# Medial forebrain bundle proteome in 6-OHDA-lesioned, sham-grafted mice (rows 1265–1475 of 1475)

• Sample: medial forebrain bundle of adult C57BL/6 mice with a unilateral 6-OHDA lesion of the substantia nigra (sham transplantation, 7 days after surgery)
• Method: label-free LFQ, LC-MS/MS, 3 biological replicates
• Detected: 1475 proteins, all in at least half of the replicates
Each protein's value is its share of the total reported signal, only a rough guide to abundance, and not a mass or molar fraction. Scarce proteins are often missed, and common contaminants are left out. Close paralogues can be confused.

Sorting nexin-6 (Snx6): 28 ppm; Isochorismatase domain-containing protein 1 (Isoc1): 28 ppm; BTB/POZ domain-containing protein 17 (Btbd17): 28 ppm; Ethylmalonyl-CoA decarboxylase (Echdc1): 28 ppm; Actin-binding protein WASF1 (Wasf1): 28 ppm; Small nuclear ribonucleoprotein-associated protein B (Snrpb/Snrpn): 28 ppm; Elongation factor Ts, mitochondrial (Tsfm): 28 ppm; Small ribosomal subunit protein eS26 (Rps26): 28 ppm; ERC protein 2 (Erc2): 28 ppm; Aspartyl aminopeptidase (Dnpep): 28 ppm; Peptidyl-prolyl cis-trans isomerase FKBP3 (Fkbp3): 28 ppm; Metabotropic glutamate receptor 3 (Grm3): 27 ppm; Mitochondrial import inner membrane translocase subunit TIM44 (Timm44): 27 ppm; Neurocan core protein (Ncan): 27 ppm; Arf-GAP with GTPase, ANK repeat and PH domain-containing protein 3 (Agap3): 27 ppm; 26S proteasome non-ATPase regulatory subunit 7 (Psmd7): 27 ppm; Sorting nexin-5 (Snx5): 27 ppm; Ubiquitin-like modifier-activating enzyme 5 (Uba5): 27 ppm; Xaa-Pro aminopeptidase 1 (Xpnpep1): 27 ppm; Neural cell adhesion molecule L1-like protein (Chl1): 27 ppm.
CCHC-type zinc finger nucleic acid binding protein (Cnbp): 27 ppm; UBX domain-containing protein 6 (Ubxn6): 27 ppm; 3-ketoacyl-CoA thiolase A, peroxisomal (Acaa1a/Acaa1b): 26 ppm; Acyl-coenzyme A thioesterase 9, mitochondrial (Acot9): 26 ppm; ADP-ribosylation factor-like protein 8B (Arl8b): 26 ppm; Large ribosomal subunit protein eL27 (Rpl27): 26 ppm; Echinoderm microtubule-associated protein-like 2 (Eml2): 26 ppm; Paraspeckle component 1 (Pspc1): 26 ppm; Protein-arginine deiminase type-2 (Padi2): 26 ppm; Purine nucleoside phosphorylase (Pnp): 26 ppm; BDNF/NT-3 growth factors receptor (Ntrk2): 26 ppm; F-actin-capping protein subunit alpha-1 (Capza1): 25 ppm; Synapsin-3 (Syn3): 25 ppm; FAS-associated factor 2 (Faf2): 25 ppm; Tubulin-folding cofactor B (Tbcb): 25 ppm; Tripartite motif-containing protein 3 (Trim3): 25 ppm; Mitochondrial pyruvate carrier 1 (Mpc1): 25 ppm; Vacuolar protein sorting-associated protein 28 homolog (Vps28): 25 ppm; Guanine nucleotide-binding protein G(i) subunit alpha-3 (Gnai3): 25 ppm; Methionine adenosyltransferase 2 subunit beta (Mat2b): 24 ppm.
Dehydrogenase/reductase SDR family member 1 (Dhrs1): 24 ppm; CAP-Gly domain-containing linker protein 1 (Clip1): 24 ppm; Hepatoma-derived growth factor (Hdgf): 24 ppm; Methyl-CpG-binding protein 2 (Mecp2): 24 ppm; NADPH--cytochrome P450 reductase (Por): 24 ppm; Dolichyl-diphosphooligosaccharide--protein glycosyltransferase 48 kDa subunit (Ddost): 24 ppm; SPARC-like protein 1 (Sparcl1): 24 ppm; Homer protein homolog 1 (Homer1): 24 ppm; 26S proteasome regulatory subunit 6B (Psmc4): 24 ppm; SEC14-like protein 2 (Sec14l2): 24 ppm; Farnesyl pyrophosphate synthase (Fdps): 23 ppm; Cholesterol 24-hydroxylase (Cyp46a1): 23 ppm; Malectin (Mlec): 23 ppm; ER membrane protein complex subunit 1 (Emc1): 23 ppm; Histamine N-methyltransferase (Hnmt): 23 ppm; THO complex subunit 4 (Alyref): 23 ppm; Exportin-7 (Xpo7): 23 ppm; Apolipoprotein A-I (Apoa1): 23 ppm; Unconventional myosin-XVIIIa (Myo18a): 23 ppm; Aggrecan core protein (Acan): 23 ppm.
Sorting nexin-27 (Snx27): 23 ppm; Transmembrane protein 163 (Tmem163): 23 ppm; Early endosome antigen 1 (Eea1): 23 ppm; Pyrroline-5-carboxylate reductase 3 (Pycr3): 23 ppm; Fructose-2,6-bisphosphatase TIGAR (Tigar): 23 ppm; Eukaryotic translation initiation factor 5 (Eif5): 23 ppm; Serine/threonine-protein kinase SIK3 (Sik3): 22 ppm; Mitochondrial adenyl nucleotide antiporter SLC25A25 (Slc25a25): 22 ppm; A-kinase anchor protein 7 isoform alpha (Akap7): 22 ppm; NADH dehydrogenase [ubiquinone] flavoprotein 3, mitochondrial (Ndufv3): 22 ppm; Gamma-aminobutyric acid type B receptor subunit 1 (Gabbr1): 22 ppm; TNF receptor-associated factor 3 (Traf3): 22 ppm; Leucine-rich repeat-containing protein 57 (Lrrc57): 22 ppm; Gamma-aminobutyric acid type B receptor subunit 2 (Gabbr2): 22 ppm; DCC-interacting protein 13-alpha (Appl1): 22 ppm; Leucine-rich repeat-containing protein 47 (Lrrc47): 22 ppm; Talin-1 (Tln1): 22 ppm; Cannabinoid receptor 1 (Cnr1): 22 ppm; Rab GTPase-binding effector protein 1 (Rabep1): 21 ppm; Receptor-type tyrosine-protein phosphatase delta (Ptprd): 21 ppm.
MAGUK p55 subfamily member 2 (Mpp2): 21 ppm; Enolase-phosphatase E1 (Enoph1): 21 ppm; Glutathione reductase, mitochondrial (Gsr): 21 ppm; C-Jun-amino-terminal kinase-interacting protein 3 (Mapk8ip3): 21 ppm; Mitochondrial import receptor subunit TOM34 (Tomm34): 20 ppm; Hydroxymethylglutaryl-CoA lyase, mitochondrial (Hmgcl): 20 ppm; 26S proteasome regulatory subunit 6A (Psmc3): 20 ppm; T-cell immunomodulatory protein (Itfg1): 20 ppm; Vacuolar protein sorting-associated protein 45 (Vps45): 20 ppm; FERM, ARHGEF and pleckstrin domain-containing protein 1 (Farp1): 20 ppm; Surfeit locus protein 4 (Surf4): 20 ppm; Enoyl-[acyl-carrier-protein] reductase, mitochondrial (Mecr): 20 ppm; Vacuolar protein sorting-associated protein 26A (Vps26a): 20 ppm; Myelin-associated oligodendrocyte basic protein (Mobp): 20 ppm; Glycogen synthase kinase-3 alpha (Gsk3a): 20 ppm; (3R)-3-hydroxyacyl-CoA dehydrogenase (Hsd17b8): 20 ppm; Uncharacterized protein C1orf198 homolog (Q8C3W1): 20 ppm; Transgelin-2 (Tagln2): 20 ppm; Delta-1-pyrroline-5-carboxylate dehydrogenase, mitochondrial (Aldh4a1): 20 ppm; RAB11-binding protein RELCH (Relch): 19 ppm.
Transcription factor BTF3 homolog 4 (Btf3l4): 19 ppm; Regulator of microtubule dynamics protein 3 (Rmdn3): 19 ppm; Cullin-2 (Cul2): 19 ppm; Transportin-2 (Tnpo2/Tnpo1): 19 ppm; Interferon-inducible double-stranded RNA-dependent protein kinase activator A (Prkra): 19 ppm; Nucleobindin-1 (Nucb1): 19 ppm; Cytoplasmic FMR1-interacting protein 1 (Cyfip1): 19 ppm; Fatty acid CoA ligase Acsl3 (Acsl3): 19 ppm; Heat shock-related 70 kDa protein 2 (Hspa2): 19 ppm; Ferrochelatase, mitochondrial (Fech): 19 ppm; Synaptojanin-2-binding protein (Synj2bp): 19 ppm; Protein transport protein Sec23A (Sec23a): 18 ppm; Putative lipid scramblase CLPTM1 (Clptm1): 18 ppm; Endophilin-A2 (Sh3gl1): 18 ppm; Mitochondrial outer membrane protein SLC25A46 (Slc25a46): 18 ppm; Density-regulated protein (Denr): 18 ppm; Coatomer subunit gamma-1 (Copg1): 18 ppm; 26S proteasome non-ATPase regulatory subunit 12 (Psmd12): 18 ppm; Lysine--tRNA ligase (Kars1): 18 ppm; Membrane-associated progesterone receptor component 2 (Pgrmc2): 18 ppm.
TIP41-like protein (Tiprl): 18 ppm; Mitochondrial import receptor subunit TOM40 homolog (Tomm40): 18 ppm; Importin subunit alpha-3 (Kpna4): 18 ppm; Syntaxin-binding protein 5-like (Stxbp5l): 17 ppm; Peroxisomal multifunctional enzyme type 2 (Hsd17b4): 17 ppm; Coatomer subunit beta' (Copb2): 17 ppm; UDP-N-acetylglucosamine--peptide N-acetylglucosaminyltransferase 110 kDa subunit (Ogt): 17 ppm; Guanine nucleotide-binding protein-like 1 (Gnl1): 17 ppm; ATP-binding cassette sub-family E member 1 (Abce1): 17 ppm; Bis(5'-nucleosyl)-tetraphosphatase [asymmetrical] (Nudt2): 17 ppm; Arginine--tRNA ligase, cytoplasmic (Rars1): 17 ppm; Importin subunit alpha-4 (Kpna3): 17 ppm; Unconventional myosin-VI (Myo6): 17 ppm; cAMP-dependent protein kinase type I-alpha regulatory subunit (Prkar1a): 17 ppm; Huntingtin (Htt): 17 ppm; Ubiquitin carboxyl-terminal hydrolase 7 (Usp7): 17 ppm; Protein disulfide-isomerase TMX3 (Tmx3): 17 ppm; Actin-related protein 10 (Actr10): 16 ppm; Sodium/hydrogen exchanger 1 (Slc9a1): 16 ppm; Gamma-aminobutyric acid receptor subunit gamma-2 (Gabrg2): 16 ppm.
Synaptotagmin-7 (Syt7): 16 ppm; Actin-binding protein WASF3 (Wasf3): 16 ppm; Opalin (Opalin): 16 ppm; Protein phosphatase 1F (Ppm1f): 16 ppm; Protein FAM98B (Fam98b): 16 ppm; Cytoplasmic aconitate hydratase (Aco1): 16 ppm; Prolow-density lipoprotein receptor-related protein 1 (Lrp1): 15 ppm; NEDD8-activating enzyme E1 catalytic subunit (Uba3): 15 ppm; NADH dehydrogenase [ubiquinone] 1 alpha subcomplex assembly factor 2 (Ndufaf2): 15 ppm; Large proline-rich protein BAG6 (Bag6): 15 ppm; Regulator of nonsense transcripts 1 (Upf1): 15 ppm; MICOS complex subunit Mic27 (Apool): 15 ppm; Inactive hydroxysteroid dehydrogenase-like protein 1 (Hsdl1): 15 ppm; Vesicle-associated membrane protein 3 (Vamp3): 15 ppm; cAMP-dependent protein kinase type I-beta regulatory subunit (Prkar1b): 15 ppm; Cold shock domain-containing protein E1 (Csde1): 14 ppm; Cell cycle and apoptosis regulator protein 2 (Ccar2): 14 ppm; Medium-chain specific acyl-CoA dehydrogenase, mitochondrial (Acadm): 14 ppm; NCK-interacting protein with SH3 domain (Nckipsd): 14 ppm; Histone-binding protein RBBP4 (Rbbp4/Rbbp7): 14 ppm.
Threonine--tRNA ligase 1, cytoplasmic (Tars1): 14 ppm; Cytosolic purine 5'-nucleotidase (Nt5c2): 14 ppm; Mitotic checkpoint protein BUB3 (Bub3): 14 ppm; ADP-ribosylation factor-binding protein GGA1 (Gga1): 14 ppm; Centrosomal protein of 170 kDa (Cep170): 14 ppm; Insulin-degrading enzyme (Ide): 13 ppm; Rab GTPase-activating protein 1 (Rabgap1): 13 ppm; DCN1-like protein 1 (Dcun1d1): 13 ppm; Asparagine synthetase [glutamine-hydrolyzing] (Asns): 13 ppm; Triple functional domain protein (Trio): 13 ppm; Cytidine deaminase (Cda): 13 ppm; Short/branched chain specific acyl-CoA dehydrogenase, mitochondrial (Acadsb): 12 ppm; Importin-9 (Ipo9): 12 ppm; S-methyl-5'-thioadenosine phosphorylase (Mtap): 12 ppm; Rap guanine nucleotide exchange factor 4 (Rapgef4): 12 ppm; Syntaxin-binding protein 3 (Stxbp3): 12 ppm; Annexin A3 (Anxa3): 12 ppm; E3 ubiquitin-protein ligase HUWE1 (Huwe1): 11 ppm; Adenylate cyclase type 9 (Adcy9): 11 ppm; Syntaxin-16 (Stx16): 11 ppm.
Synergin gamma (Synrg): 11 ppm; RING finger protein 214 (Rnf214): 11 ppm; Large ribosomal subunit protein eL6 (Rpl6): 11 ppm; Metabotropic glutamate receptor 1 (Grm1): 11 ppm; Calcium/calmodulin-dependent protein kinase type 1 (Camk1): 10 ppm; Clathrin interactor 1 (Clint1): 10 ppm; Voltage-dependent calcium channel gamma-8 subunit (Cacng8): 10 ppm; Coiled-coil domain-containing protein 127 (Ccdc127): 9.1 ppm; Phenylalanine--tRNA ligase alpha subunit (Farsa): 9.1 ppm; Elongator complex protein 1 (Elp1): 9.1 ppm; Perilipin-3 (Plin3): 8.8 ppm; Ras-related protein Rab-4B (Rab4b): 8.4 ppm; Protein farnesyltransferase/geranylgeranyltransferase type-1 subunit alpha (Fnta): 8.4 ppm; Polypyrimidine tract-binding protein 1 (Ptbp1/Ptbp3): 8.3 ppm; ER membrane protein complex subunit 2 (Emc2): 8.2 ppm; Ubiquitin-like modifier-activating enzyme 6 (Uba6): 8.2 ppm; 1-acyl-sn-glycerol-3-phosphate acyltransferase delta (Agpat4): 7.8 ppm; Long-chain fatty acid transport protein 4 (Slc27a4): 7.7 ppm; Protein dpy-30 homolog (Dpy30): 7.5 ppm; Putative protein-lysine deacylase ABHD14B (Abhd14b): 7.5 ppm.
Small acidic protein (Smap): 7.3 ppm; IQ motif and SEC7 domain-containing protein 3 (Iqsec3): 7.1 ppm; Astrotactin-1 (Astn1): 6.7 ppm; Alpha-tubulin N-acetyltransferase 1 (Atat1): 6 ppm; Importin-4 (Ipo4): 6 ppm; Eukaryotic translation initiation factor 3 subunit E (Eif3e): 5.9 ppm; Sickle tail protein (Skt): 5.9 ppm; Eukaryotic translation initiation factor 3 subunit H (Eif3h): 5.4 ppm; 5'(3')-deoxyribonucleotidase, mitochondrial (Nt5m): 4.6 ppm; Cyclin-G-associated kinase (Gak): 3.9 ppm; Guanylate cyclase soluble subunit alpha-1 (Gucy1a1): 3.9 ppm.